Particulate-fraction proteins in untreated municipal wastewater influent [1-267 of 534]

Raw influent wastewater from three municipal treatment plants was ultracentrifuged, and the pelleted particulate material was lysed, digested in gel with trypsin and analysed by shotgun mass spectrometry. This fraction holds suspended solids such as bacterial cells and food debris, so plant, animal and microbial proteins are all expected.

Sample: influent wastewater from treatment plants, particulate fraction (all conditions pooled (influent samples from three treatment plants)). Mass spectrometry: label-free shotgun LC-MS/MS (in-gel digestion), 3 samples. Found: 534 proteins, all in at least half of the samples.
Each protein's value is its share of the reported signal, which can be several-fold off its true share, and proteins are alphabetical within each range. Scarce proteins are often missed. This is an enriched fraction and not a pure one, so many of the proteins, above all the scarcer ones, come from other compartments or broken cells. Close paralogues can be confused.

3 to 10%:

| gene or accession | name | matched species | annotated in |
| --- | --- | --- | --- |
| lamB | Maltoporin | Aeromonas hydrophila | cell outer membrane |
| Os12g0269200 | Prolamin PPROL 17D | Oryza sativa | vacuole and aleurone grain |
| P0C5E5 | Prolamin PPROL 14E | Oryza sativa | vacuole and aleurone grain |
| PROLM25 | 13 kDa prolamin C | Oryza sativa | vacuole and aleurone grain |

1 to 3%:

| id | description | matched species | annotated in |
| --- | --- | --- | --- |
| atpA | ATP synthase subunit alpha | Aliarcobacter butzleri | cell inner membrane |
| atpD | ATP synthase subunit beta | Aliarcobacter butzleri | cell inner membrane |
| E3SH28 | Prunin 1 Pru du 6.0101 | Prunus dulcis |  |
| gap | Glyceraldehyde-3-phosphate dehydrogenase | Streptococcus dysgalactiae | cytoplasm |
| gapA | Glyceraldehyde-3-phosphate dehydrogenase | Ralstonia nicotianae | cytoplasm |
| GLUA1 | Glutelin type-A 1 | Oryza sativa |  |
| GLUA2 | Glutelin type-A 2 | Oryza sativa |  |
| GLUB4 | Glutelin type-B 4 | Oryza sativa |  |
| lamB | Maltoporin | Hahella chejuensis | cell outer membrane |
| msmK | Multiple sugar-binding transport ATP-binding protein MsmK | Streptococcus mutans | cell membrane |
| omp38 | Outer membrane protein Omp38 | Acinetobacter baumannii | cell outer membrane |
| P12615 | 12S seed storage globulin 1 | Avena sativa |  |
| rpsC | Small ribosomal subunit protein uS3 | Acinetobacter baumannii |  |

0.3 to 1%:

| gene | description | organism |
| --- | --- | --- |
| acnB | Aconitate hydratase B | Pseudomonas aeruginosa |
| acsA2 | Acetyl-coenzyme A synthetase 2 | Pseudomonas aeruginosa |
| adh | Aldehyde dehydrogenase | Paracoccus denitrificans |
| ASP | 21 kDa seed protein | Theobroma cacao |
| atpA1 | ATP synthase subunit alpha 1 | Photobacterium profundum |
| gdh | NAD-specific glutamate dehydrogenase | Clostridium symbiosum |
| gdh | NADP-specific glutamate dehydrogenase | Corynebacterium glutamicum |
| gdhA | Glutamate dehydrogenase | Bacteroides thetaiotaomicron |
| GLUA3 | Glutelin type-A 3 | Oryza sativa |
| GluB1-A | Glutelin type-B 1 | Oryza sativa |
| grdE | Glycine reductase complex component B subunits alpha and beta | Acetoanaerobium sticklandii |
| groEL | Chaperonin GroEL | Delftia acidovorans |
| groEL1 | Chaperonin GroEL 1 | Rhodococcus jostii |
| guaA | GMP synthase [glutamine-hydrolyzing] | Neisseria meningitidis |
| nosZ | Nitrous-oxide reductase | Cupriavidus necator |
| P01787 | Ig heavy chain V regions TEPC 15/S107/HPCM1/HPCM2/HPCM3 | Mus musculus |
| pckA | Phosphoenolpyruvate carboxykinase (ATP) | Lachnospira eligens |
| pckG | Phosphoenolpyruvate carboxykinase [GTP] | Aromatoleum aromaticum |
| PROLM20 | Prolamin PPROL 14P | Oryza sativa |
| pspA | PspA protein | Mycobacterium tuberculosis |
| RA5 | Seed allergenic protein RA5 | Oryza sativa |
| rplB | Large ribosomal subunit protein uL2 | Acinetobacter baumannii |
| rplB | Large ribosomal subunit protein uL2 | Verminephrobacter eiseniae |
| rplQ | Large ribosomal subunit protein bL17 | Azotobacter vinelandii |
| rpoA | DNA-directed RNA polymerase subunit alpha | Acinetobacter baylyi |
| rpoB | DNA-directed RNA polymerase subunit beta | Acinetobacter baumannii |
| rpoB | DNA-directed RNA polymerase subunit beta | Aliarcobacter butzleri |
| rpoC | DNA-directed RNA polymerase subunit beta' | Pseudomonas fluorescens |
| rpsA | Small ribosomal subunit protein bS1 | Pseudomonas aeruginosa |
| rpsB | Small ribosomal subunit protein uS2 | Aliarcobacter butzleri |
| rpsC | Small ribosomal subunit protein uS3 | Pseudomonas syringae |
| rpsC | Small ribosomal subunit protein uS3 | Aliarcobacter butzleri |
| rpsC | Small ribosomal subunit protein uS3 | Verminephrobacter eiseniae |
| rpsD | Small ribosomal subunit protein uS4 | Mycolicibacterium gilvum |
| rpsD | Small ribosomal subunit protein uS4 | Verminephrobacter eiseniae |
| rpsG | Small ribosomal subunit protein uS7 | Verminephrobacter eiseniae |
| rpsG | Small ribosomal subunit protein uS7 | Pseudomonas putida |
| rpsG | Small ribosomal subunit protein uS7 | Mycobacterium sp. |
| rpsG | Small ribosomal subunit protein uS7 | Aliarcobacter butzleri |
| rpsK | Small ribosomal subunit protein uS11 | Paracidovorax citrulli |
| tuf1 | Elongation factor Tu | Dechloromonas aromatica |
| tuf1 | Elongation factor Tu | Clostridium beijerinckii |
| tuf1 | Elongation factor Tu | Parvibaculum lavamentivorans |
| VTG2 | Vitellogenin-2 | Gallus gallus |
| wag31 | Cell wall synthesis protein Wag31 | Mycolicibacterium smegmatis |

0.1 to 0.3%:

| gene | description | organism | annotated in |
| --- | --- | --- | --- |
| AAC | ADP,ATP carrier protein | Kluyveromyces lactis | mitochondrion |
| acnB | Aconitate hydratase B | Synechocystis sp. |  |
| acnB | Aconitate hydratase B | Escherichia coli |  |
| Aldoa | Fructose-bisphosphate aldolase A | Rattus norvegicus | cytoplasm and myofibril |
| Anxa2 | Annexin A2 | Mus musculus | secreted and extracellular space |
| atpD | ATP synthase subunit beta | Acinetobacter baumannii | cell inner membrane |
| atpD | ATP synthase subunit beta | Sulfurimonas denitrificans | cell inner membrane |
| atpD | ATP synthase subunit beta | Ralstonia nicotianae | cell inner membrane |
| atpD | ATP synthase subunit beta | Wolinella succinogenes | cell inner membrane |
| atpD | ATP synthase subunit beta | Heliobacterium modesticaldum | cell membrane |
| atpD | ATP synthase subunit beta | Mycolicibacterium smegmatis | cell membrane |
| atpE | ATP synthase subunit c | Acinetobacter baumannii | cell inner membrane |
| atpG | ATP synthase gamma chain | Acinetobacter baumannii | cell inner membrane |
| atpG | ATP synthase gamma chain | Pseudomonas fluorescens | cell inner membrane |
| bipA | Large ribosomal subunit assembly factor BipA | Haemophilus influenzae | cytoplasm |
| CKM | Creatine kinase M-type | Oryctolagus cuniculus |  |
| CSN1S1 | Alpha-S1-casein | Bubalus bubalis | secreted |
| dnaK | Chaperone protein DnaK | Kineococcus radiotolerans |  |
| dnaK | Chaperone protein DnaK | Acinetobacter baumannii |  |
| eno | Enolase | Mycobacterium sp. | cytoplasm and secreted |
| eno | Enolase | Clostridium botulinum | cytoplasm and secreted |
| eno | Enolase | Streptococcus thermophilus | cytoplasm and secreted |
| etfD | Probable electron transfer flavoprotein-ubiquinone oxidoreductase | Acinetobacter baylyi |  |
| fadA | 3-ketoacyl-CoA thiolase | Psychrobacter sp. | cytoplasm |
| fadB | Fatty acid oxidation complex subunit alpha | Pseudomonas fragi |  |
| FAEPRAA2165_01342 | Microbial anti-inflammatory molecule | Faecalibacterium duncaniae | secreted |
| fhs | Formate--tetrahydrofolate ligase | Clostridioides difficile |  |
| fusA | Elongation factor G | Clostridioides difficile | cytoplasm |
| fusA | Elongation factor G | Acinetobacter baylyi | cytoplasm |
| gapA | Glyceraldehyde-3-phosphate dehydrogenase | Salmonella typhimurium | cytoplasm |
| GDH | NADP-specific glutamate dehydrogenase | Tuber borchii |  |
| gdhA | NADP-specific glutamate dehydrogenase | Salmonella typhimurium |  |
| gdhA | NADP-specific glutamate dehydrogenase | Escherichia coli |  |
| glgB | 1,4-alpha-glucan branching enzyme GlgB | Nitrosococcus oceani |  |
| glnA | Glutamine synthetase | Pseudomonas aeruginosa | cytoplasm |
| gltA | Citrate synthase | Bartonella bacilliformis |  |
| grdB | Glycine reductase complex component B subunit gamma | Peptoclostridium litorale |  |
| groEL | Chaperonin GroEL | Allochromatium vinosum | cytoplasm |
| groEL | Chaperonin GroEL | Aromatoleum aromaticum | cytoplasm |
| groEL | Chaperonin GroEL | Paracidovorax citrulli | cytoplasm |
| groEL | Chaperonin GroEL | Phocaeicola vulgatus | cytoplasm |
| groEL | Chaperonin GroEL | Paramagnetospirillum magneticum | cytoplasm |
| groEL | Chaperonin GroEL | Xanthomonas campestris | cytoplasm |
| groEL | Chaperonin GroEL | Pseudomonas fluorescens | cytoplasm |
| groEL | Chaperonin GroEL | Variovorax paradoxus | cytoplasm |
| groEL1 | Chaperonin GroEL 1 | Nocardia farcinica | cytoplasm |
| groEL2 | Chaperonin GroEL 2 | Methylococcus capsulatus | cytoplasm |
| groEL2 | Chaperonin GroEL 2 | Mycobacterium sp. | secreted and capsule |
| guaB | Inosine-5'-monophosphate dehydrogenase | Bifidobacterium longum |  |
| hag | Flagellin | Halalkalibacterium halodurans | secreted and bacterial flagellum |
| hcp | Hydroxylamine reductase | Acetivibrio thermocellus | cytoplasm |
| hcp | Hydroxylamine reductase | Clostridium tetani | cytoplasm |
| hfq | RNA-binding protein Hfq | Alcanivorax borkumensis |  |
| hppA | K(+)-insensitive pyrophosphate-energized proton pump | Rhodopseudomonas palustris | cell membrane |
| hupB | DNA-binding protein HupB | Mycobacterium tuberculosis | cytoplasm and nucleoid |
| ilvC | Ketol-acid reductoisomerase (NADP(+)) | Pseudomonas fluorescens |  |
| ilvC | Ketol-acid reductoisomerase (NADP(+)) | Psychrobacter sp. |  |
| ilvC | Ketol-acid reductoisomerase (NADP(+)) | Acinetobacter baumannii |  |
| katG2 | Catalase-peroxidase 2 | Mycolicibacterium vanbaalenii |  |
| lamB | Maltoporin | Escherichia coli | cell outer membrane |
| LYZ | Lysozyme C | Pan paniscus | secreted |
| msiK | Diacetylchitobiose uptake system ATP-binding protein MsiK | Streptomyces coelicolor | cell membrane |
| mtrB | Outer membrane protein MtrB | Shewanella baltica | cell outer membrane |
| nifJ | Pyruvate-flavodoxin oxidoreductase | Klebsiella pneumoniae |  |
| odhA | 2-oxoglutarate dehydrogenase E1 component | Cupriavidus necator |  |
| ompA | Outer membrane protein A | Escherichia fergusonii | cell outer membrane |
| ompA | Outer membrane protein A | Shigella dysenteriae | cell outer membrane |
| ompC | Outer membrane protein C | Shigella flexneri | cell outer membrane and extracellular vesicle |
| ompC | Outer membrane porin C | Klebsiella pneumoniae | cell outer membrane |
| oprF | Outer membrane porin F | Pseudomonas syringae | cell outer membrane |
| P83053 | Pancreatic alpha-amylase | Struthio camelus | secreted and extracellular space |
| PA2634 | Isocitrate lyase | Pseudomonas aeruginosa |  |
| PA2953 | Electron transfer flavoprotein-ubiquinone oxidoreductase | Pseudomonas aeruginosa |  |
| pal | Peptidoglycan-associated lipoprotein | Pseudomonas putida | cell outer membrane |
| pckA | Phosphoenolpyruvate carboxykinase (ATP) | Parabacteroides distasonis | cytoplasm |
| pnp | Polyribonucleotide nucleotidyltransferase | Acinetobacter baumannii | cytoplasm |
| pnp | Polyribonucleotide nucleotidyltransferase | Paracidovorax citrulli | cytoplasm |
| ppdK | Pyruvate, phosphate dikinase | Clostridium symbiosum |  |
| ptsG | PTS system glucose-specific EIICB component | Buchnera aphidicola | cell inner membrane |
| PYGM | Glycogen phosphorylase, muscle form | Ovis aries |  |
| rho | Transcription termination factor Rho | Cereibacter sphaeroides |  |
| rplA | Large ribosomal subunit protein uL1 | Mycobacterium sp. |  |
| rplA | Large ribosomal subunit protein uL1 | Colwellia psychrerythraea |  |
| rplB | Large ribosomal subunit protein uL2 | Bacteroides thetaiotaomicron |  |
| rplE | Large ribosomal subunit protein uL5 | Methylococcus capsulatus |  |
| rplF | Large ribosomal subunit protein uL6 | Pseudomonas fluorescens |  |
| rplK | Large ribosomal subunit protein uL11 | Mycolicibacterium gilvum |  |
| rplK | Large ribosomal subunit protein uL11 | Acinetobacter baumannii |  |
| rplL | Large ribosomal subunit protein bL12 | Mycobacterium tuberculosis |  |
| rplN | Large ribosomal subunit protein uL14 | Aliarcobacter butzleri |  |
| rplO | Large ribosomal subunit protein uL15 | Pseudomonas fluorescens |  |
| rplP | Large ribosomal subunit protein uL16 | Aliarcobacter butzleri |  |
| rplQ | Large ribosomal subunit protein bL17 | Mycobacterium sp. |  |
| rpoB | DNA-directed RNA polymerase subunit beta | Pseudomonas fluorescens |  |
| rpoC | DNA-directed RNA polymerase subunit beta' | Aliarcobacter butzleri |  |
| rpoC | DNA-directed RNA polymerase subunit beta' | Lachnoclostridium phytofermentans |  |
| rpoC | DNA-directed RNA polymerase subunit beta' | Parabacteroides distasonis |  |
| rpoD | RNA polymerase sigma factor RpoD | Coxiella burnetii | cytoplasm |
| rprY | Transcriptional regulatory protein RprY | Bacteroides fragilis | cytoplasm |
| RpS27A | Ubiquitin-ribosomal protein eS31 fusion protein | Drosophila melanogaster | cytoplasm and nucleus |
| rpsA | Small ribosomal subunit protein bS1 | Mycobacterium leprae |  |
| rpsB | Small ribosomal subunit protein uS2 | Mycolicibacterium vanbaalenii |  |
| rpsD | Small ribosomal subunit protein uS4 | Lachnospira eligens |  |
| rpsD | Small ribosomal subunit protein uS4 | Pseudomonas fluorescens |  |
| rpsD | Small ribosomal subunit protein uS4 | Aliarcobacter butzleri |  |
| rpsE | Small ribosomal subunit protein uS5 | Pseudomonas fluorescens |  |
| rpsI | Small ribosomal subunit protein uS9 | Pseudomonas fluorescens |  |
| rpsI | Small ribosomal subunit protein uS9 | Mycolicibacterium smegmatis |  |
| Rru_A0931 | Aldehyde dehydrogenase | Rhodospirillum rubrum |  |
| sdhA | Succinate dehydrogenase flavoprotein subunit | Escherichia coli | cell inner membrane |
| secY | Protein translocase subunit SecY | Pseudomonas aeruginosa | cell inner membrane |
| susC | TonB-dependent receptor SusC | Bacteroides thetaiotaomicron | cell outer membrane |
| tal | Probable transaldolase | Lachnoclostridium phytofermentans | cytoplasm |
| thcA | EPTC-inducible aldehyde dehydrogenase | Rhodococcus erythropolis |  |
| tuf | Elongation factor Tu | Lactiplantibacillus plantarum | cytoplasm |
| tuf | Elongation factor Tu | Acinetobacter baumannii | cytoplasm |
| tuf | Elongation factor Tu | Aliarcobacter butzleri | cytoplasm |
| tuf | Elongation factor Tu | Nocardioides sp. | cytoplasm |
| tuf | Elongation factor Tu | Bacillus subtilis | cytoplasm |
| tuf | Elongation factor Tu | Chlorobium phaeobacteroides | cytoplasm |
| tuf1 | Elongation factor Tu | Clostridioides difficile | cytoplasm |
| tuf1 | Elongation factor Tu | Geobacter sulfurreducens | cytoplasm |
| tuf1 | Elongation factor Tu | Chromobacterium violaceum | cytoplasm |
| tuf2 | Elongation factor Tu 2 | Acidovorax sp. | cytoplasm |
| VTG1 | Vitellogenin-1 | Gallus gallus |  |
| xylA | Xylose isomerase | Bifidobacterium adolescentis | cytoplasm |
| ydbK | Probable pyruvate-flavodoxin oxidoreductase | Escherichia coli |  |

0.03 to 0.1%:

| gene | protein | matched species | annotated in |
| --- | --- | --- | --- |
| A0A1L6K371 | 11S globulin | Juglans nigra |  |
| arcB | Ornithine carbamoyltransferase, catabolic | Pseudomonas putida | cytoplasm |
| argG | Argininosuccinate synthase | Aliarcobacter butzleri | cytoplasm |
| ATP1 | ATP synthase subunit alpha, mitochondrial | Acanthamoeba castellanii | mitochondrion |
| ATP5F1B | ATP synthase F(1) complex catalytic subunit beta, mitochondrial | Gallus gallus | mitochondrion |
| atpA1 | ATP synthase subunit alpha 1 | Albidiferax ferrireducens | cell inner membrane |
| atpD | ATP synthase subunit beta | Mycobacterium avium | cell membrane |
| atpD | ATP synthase subunit beta | Nautilia profundicola | cell inner membrane |
| atpD | ATP synthase subunit beta | Pseudomonas fluorescens | cell inner membrane |
| atpD1 | ATP synthase subunit beta 1 | Vibrio campbellii | cell inner membrane |
| atpD2 | ATP synthase subunit beta 2 | Photobacterium profundum | cell inner membrane |
| BLA_1483 | Probable phosphoketolase | Bifidobacterium animalis |  |
| clpB | Chaperone protein ClpB | Mycolicibacterium paratuberculosis | cytoplasm |
| CSV | Vicilin | Theobroma cacao |  |
| cysNC | Bifunctional enzyme CysN/CysC | Pseudomonas aeruginosa |  |
| eno | Enolase | Bacillus cytotoxicus | cytoplasm and secreted |
| eno | Enolase | Shewanella sp. | cytoplasm and secreted |
| fadE | Acyl-coenzyme A dehydrogenase | Yersinia pestis |  |
| fusA | Elongation factor G | Thermobifida fusca | cytoplasm |
| fusA | Elongation factor G | Paracidovorax citrulli | cytoplasm |
| gap | Glyceraldehyde-3-phosphate dehydrogenase | Corynebacterium glutamicum | cytoplasm |
| GAPDG | Glyceraldehyde-3-phosphate dehydrogenase, glycosomal | Crithidia fasciculata | glycosome |
| GAPDH | Glyceraldehyde-3-phosphate dehydrogenase | Mustela putorius | cytoplasm and cytosol |
| gcvP1 | Glycine dehydrogenase (decarboxylating) 1 | Pseudomonas fluorescens |  |
| glnA | Glutamine synthetase | Mycolicibacterium smegmatis | cytoplasm |
| glnA | Glutamine synthetase | Bradyrhizobium diazoefficiens | cytoplasm |
| glyA3 | Serine hydroxymethyltransferase 3 | Pseudomonas fluorescens | cytoplasm |
| groEL | Chaperonin GroEL | Caulobacter sp. | cytoplasm |
| groEL | Chaperonin GroEL | Streptococcus thermophilus | cytoplasm |
| groEL1 | Chaperonin GroEL 1 | Arthrobacter sp. | cytoplasm |
| groEL1 | Chaperonin GroEL 1 | Albidiferax ferrireducens | cytoplasm |
| groEL2 | Chaperonin GroEL 2 | Kineococcus radiotolerans | cytoplasm |
| ilvC | Ketol-acid reductoisomerase (NADP(+)) | Clostridium botulinum |  |
| katA | Catalase | Haemophilus influenzae | cytoplasm |
| katA | Catalase | Aliivibrio fischeri | periplasm |
| lamB | Maltoporin | Citrobacter koseri | cell outer membrane |
| lamB1 | Maltoporin 1 | Aeromonas salmonicida | cell outer membrane |
| lpdG | Dihydrolipoyl dehydrogenase | Pseudomonas putida | cytoplasm |
| LYZ | Lysozyme C | Gallus gallus | secreted |
| mtrA | DNA-binding response regulator MtrA | Mycolicibacterium smegmatis | cytoplasm |
| narZ | Respiratory nitrate reductase 2 alpha chain | Escherichia coli | cell membrane |
| nifJ | Pyruvate-flavodoxin oxidoreductase | Enterobacter agglomerans |  |
| ompF | Outer membrane porin F | Escherichia coli | cell outer membrane |
| pckA | Phosphoenolpyruvate carboxykinase (ATP) | Bacteroides fragilis | cytoplasm |
| pgk | Phosphoglycerate kinase | Nitrosospira multiformis | cytoplasm |
| pnp | Polyribonucleotide nucleotidyltransferase | Rhodococcus erythropolis | cytoplasm |
| prs | Ribose-phosphate pyrophosphokinase | Salmonella typhimurium | cytoplasm |
| purA | Adenylosuccinate synthetase | Psychrobacter sp. | cytoplasm |
| Q2TPW5 | 11S globulin seed storage protein Jug r 4 | Juglans regia |  |
| recA | Protein RecA | Aliarcobacter butzleri | cytoplasm |
| rplB | Large ribosomal subunit protein uL2 | Mycolicibacterium smegmatis |  |
| rplB | Large ribosomal subunit protein uL2 | Delftia acidovorans |  |
| rplD | Large ribosomal subunit protein uL4 | Acinetobacter baylyi |  |
| rplD | Large ribosomal subunit protein uL4 | Leptothrix cholodnii |  |
| rplP | Large ribosomal subunit protein uL16 | Paracidovorax citrulli |  |
| rplT | Large ribosomal subunit protein bL20 | Acidovorax sp. |  |
| rpoC | DNA-directed RNA polymerase subunit beta' | Sulfurovum sp. |  |
| rpoC | DNA-directed RNA polymerase subunit beta' | Albidiferax ferrireducens |  |
| rpsC | Small ribosomal subunit protein uS3 | Phocaeicola vulgatus |  |
| rpsC | Small ribosomal subunit protein uS3 | Aeromonas hydrophila |  |
| rpsE | Small ribosomal subunit protein uS5 | Dichelobacter nodosus |  |
| rpsE | Small ribosomal subunit protein uS5 | Mycolicibacterium gilvum |  |
| rpsG | Small ribosomal subunit protein uS7 | Acinetobacter baumannii |  |
| rpsG | Small ribosomal subunit protein uS7 | Francisella tularensis |  |
| rpsH | Small ribosomal subunit protein uS8 | Phocaeicola vulgatus |  |
| rpsI | Small ribosomal subunit protein uS9 | Aliarcobacter butzleri |  |
| rpsK | Small ribosomal subunit protein uS11 | Psychrobacter arcticus |  |
| rpsP | Small ribosomal subunit protein bS16 | Mycobacterium sp. |  |
| sdhA | Succinate dehydrogenase flavoprotein subunit | Serratia sp. | cell inner membrane |
| tuf | Elongation factor Tu | Ruminiclostridium cellulolyticum | cytoplasm |
| tuf | Elongation factor Tu | Phocaeicola vulgatus | cytoplasm |
| tuf | Elongation factor Tu | Granulibacter bethesdensis | cytoplasm |
| tuf | Elongation factor Tu | Agathobacter rectalis | cytoplasm |
| tuf | Elongation factor Tu | Brevibacillus brevis | cytoplasm |
| tuf | Elongation factor Tu | Chlamydia trachomatis | cytoplasm |
| tuf1 | Elongation factor Tu | Pseudomonas fluorescens | cytoplasm |
| tuf1 | Elongation factor Tu | Neisseria meningitidis | cytoplasm |
| ugpC1 | sn-glycerol-3-phosphate import ATP-binding protein UgpC 1 | Rhizobium johnstonii | cell inner membrane |

Cereal seed storage proteins dominate the top, notably rice prolamins and glutelins, alongside almond prunin and egg-yolk vitellogenin from food residue. The rest is mostly bacterial: outer membrane porins such as maltoporin and Omp38, ribosomal proteins, RNA polymerase subunits, ATP synthase and elongation factor Tu. Bacterial species assignments rest on conserved sequences and should be read as approximate, which is why the same protein recurs under several species.